**Guanine nucleotide-binding protein subunit beta-like protein (CNAG_05465), Cryptococcus neoformans [J9W3X8]**

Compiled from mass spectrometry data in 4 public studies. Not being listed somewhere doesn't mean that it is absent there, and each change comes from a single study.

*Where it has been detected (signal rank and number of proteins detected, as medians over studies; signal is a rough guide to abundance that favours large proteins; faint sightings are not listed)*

* cultured cells [no. 46 of 2700 (3 studies, 39 to 64)]

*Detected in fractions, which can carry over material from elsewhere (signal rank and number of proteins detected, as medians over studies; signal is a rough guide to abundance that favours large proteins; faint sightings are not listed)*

* cultured cells, cytoplasm [no. 78 of 820 (1 study)]

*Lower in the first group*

* DMEM at 37°C and 5% CO2 vs YPD at 30°C, wild type — Cryptococcus neoformans KN99 cells — 1.6× (n=4)